# Os12g0406200 Small ribosomal subunit protein eS1 in Oryza sativa [A0A0P0Y9X4]

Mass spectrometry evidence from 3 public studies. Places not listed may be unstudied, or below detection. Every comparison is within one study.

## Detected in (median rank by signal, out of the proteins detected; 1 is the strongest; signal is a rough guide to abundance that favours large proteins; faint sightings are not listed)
* seed [#99 of 6000 (1 study)]
* cultured cells [#1000 of 1900 (1 study)]
* seedling [#1800 of 4200 (1 study)]

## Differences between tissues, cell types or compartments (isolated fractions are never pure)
* Oryza sativa | seed vs leaf | 3.3× higher (n=3)